# At3g45770 Enoyl-[acyl-carrier-protein] reductase, mitochondrial in Arabidopsis thaliana [Q8LCU7]

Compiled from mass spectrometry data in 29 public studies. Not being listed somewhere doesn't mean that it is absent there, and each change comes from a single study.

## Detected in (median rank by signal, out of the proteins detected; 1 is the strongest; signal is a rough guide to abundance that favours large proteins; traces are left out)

- cell suspension culture	#890 of 4800 (1 study)
- cultured cells	#960 of 3500 (3 studies, 550 to 2500)
- seed	#2400 of 7800 (1 study)
- dry seed	#1500 of 2800 (1 study)
- root	#2900 of 7300 (2 studies, 1700 to 4000)
- seedling	#2400 of 5000 (9 studies, middle half 2300 to 3200)
- whole plant	#2400 of 4600 (5 studies, 2200 to 5300)
- leaf	#2200 of 3700 (3 studies, 1700 to 2900)
- shoot	#2900 of 6000 (3 studies, 1900 to 3100)
- leaf epidermis	#2400 of 3700 (1 study)

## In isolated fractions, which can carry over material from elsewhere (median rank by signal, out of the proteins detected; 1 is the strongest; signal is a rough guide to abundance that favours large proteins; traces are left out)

- cell suspension culture, soluble fraction	#800 of 6000 (1 study)

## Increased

- var1-1 mutant vs wild type, under cold stress at 12 °C — whole Arabidopsis thaliana plants — 2.3x (n=3)
- carbon starvation vs control with carbon — Arabidopsis thaliana Col-0 plants — 1.6x (n=4)
- carbon starvation vs control with carbon, in atg8 nine-gene mutant — Arabidopsis thaliana plants — 1.9x (n=4)

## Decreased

- phosphate vs phosphate-starved — Arabidopsis thaliana suspension cell cultures — 1.5x (n=4)

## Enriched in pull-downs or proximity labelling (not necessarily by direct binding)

- MTF BirA mitochondrial pull-down vs wild-type control pull-down — streptavidin pull-downs of mitochondria from Arabidopsis thaliana root cell cultures — 2.3x (n=3)
- mRACE pull-down of MTF-labelled mitochondria vs wild-type negative control, root cultures — mRACE affinity purifications from Arabidopsis thaliana root cultures — 3x (n=3)